**aldehyde dehydrogenase, mitochondrial (XP_017294377.1) in Kryptolebias marmoratus**

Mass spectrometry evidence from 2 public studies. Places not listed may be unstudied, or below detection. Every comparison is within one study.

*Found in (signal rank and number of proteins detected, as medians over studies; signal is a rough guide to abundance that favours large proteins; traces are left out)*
  liver; no. 41 of 800 (1 study)
  brain; no. 260 of 810 (1 study)
  gonad; no. 200 of 370 (1 study)
  forebrain; no. 420 of 1200 (1 study)